NADH dehydrogenase [ubiquinone] iron-sulfur protein 8, mitochondrial (NDUFS8), Felis catus [A0ABI8AIX6]

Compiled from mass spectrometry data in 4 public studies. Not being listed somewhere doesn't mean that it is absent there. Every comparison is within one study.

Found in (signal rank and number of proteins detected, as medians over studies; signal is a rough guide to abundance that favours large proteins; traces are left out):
skeletal muscle  no. 170 of 2100 (1 study)
brain  no. 340 of 1300 (1 study)
oocytes  no. 930 of 3200 (1 study)
connective tissue  no. 900 of 1800 (1 study)
renal cortex  no. 1400 of 2600 (1 study)
renal medulla  no. 1600 of 2400 (1 study)